== Targeted metabolites (positive-ion panel) in culture medium of vehicle-treated human BT-474 breast cancer cells ==

BT-474 breast cancer cells were grown in RPMI-1640 with dialysed serum and treated with the DMSO vehicle for 24 h. The spent medium was extracted with methanol and analysed with a targeted HILIC tandem mass spectrometry panel in positive-ion mode.

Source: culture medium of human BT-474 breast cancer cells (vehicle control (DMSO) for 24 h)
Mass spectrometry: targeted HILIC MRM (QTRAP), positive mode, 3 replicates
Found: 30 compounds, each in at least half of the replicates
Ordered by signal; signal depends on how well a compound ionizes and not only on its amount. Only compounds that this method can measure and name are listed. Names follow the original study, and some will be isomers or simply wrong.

Rank,Metabolite
1,Histidine
2,Isoleucine
3,Tyrosine
4,Methionine
5,Lysine
6,Glutamine
7,Leucine
8,Ornithine
9,Tryptophan
10,Valine
11,Thiamine
12,Serine
13,Choline
14,Nicotinamide
15,Threonine
16,Pyridoxine
17,Proline
18,Asparagine
19,Urea
20,Alanine
21,Glycine
22,Folic acid
23,Biotin
24,Citrulline
25,CAR 2:0
26,Pantothenic acid
27,4-Aminobenzoic acid
28,Cyanocobalamin
29,CAR 18:2
30,NAD+

The list is led by amino acids and water-soluble vitamins supplied by RPMI-1640, such as histidine, isoleucine, tyrosine, thiamine, choline and nicotinamide. Cyanocobalamin, a component of RPMI-1640, gives only a weak signal.